# COI1, Coi1p in Candida albicans [Q5A799]

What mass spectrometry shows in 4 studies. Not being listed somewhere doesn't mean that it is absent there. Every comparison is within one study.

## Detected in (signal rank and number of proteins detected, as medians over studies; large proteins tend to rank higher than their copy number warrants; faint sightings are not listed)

• cultured cells	no. 1200 of 3600 (3 studies, 670 to 1600)
• bone marrow-derived macrophages (Mus musculus with Candida albicans)	no. 4600 of 9300 (1 study)

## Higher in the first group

• Lee medium vs YNB minimal medium [Candida albicans SC5314 cells]: 6.3-fold (n=4)

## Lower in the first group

• Spider medium vs YNB minimal medium [Candida albicans SC5314 cells]: 2.3-fold (n=4)